Title: PF3D7_1423500 (Uncharacterized protein), Plasmodium falciparum

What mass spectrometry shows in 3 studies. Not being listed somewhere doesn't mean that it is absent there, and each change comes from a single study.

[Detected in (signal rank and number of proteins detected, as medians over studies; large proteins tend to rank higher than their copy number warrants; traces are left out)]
cultured cells	rank 2600 of 4200 (1 study)
gametocytes	rank 3200 of 4700 (1 study)

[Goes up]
DPL deletion vs wild type, day 12 — Plasmodium falciparum IGP2 gametocytes in cultured human red blood cells — 1.7× (n=4)

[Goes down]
GD1 knockout vs wild type, day 3 — Plasmodium falciparum gametocytes in cultured human red blood cells — 1.7× (n=5)
GD1 knockout vs wild type, day 5 — Plasmodium falciparum gametocytes in cultured human red blood cells — 1.5× (n=5)

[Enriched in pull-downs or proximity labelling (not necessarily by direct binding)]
PhIL1-BirA-GFP with biotin vs wild-type 3D7 with biotin — streptavidin pull-downs from Plasmodium falciparum PfPhIL1-BirA-GFP blood-stage parasites vs streptavidin pull-downs from Plasmodium falciparum 3D7 blood-stage parasites — 10× (n=2)
SPM3-BirA*-GFP pull-down vs parental control pull-down — streptavidin pull-downs from Plasmodium falciparum 3D7-iGP stage III gametocytes grown in human erythrocytes — 2.9× (n=3)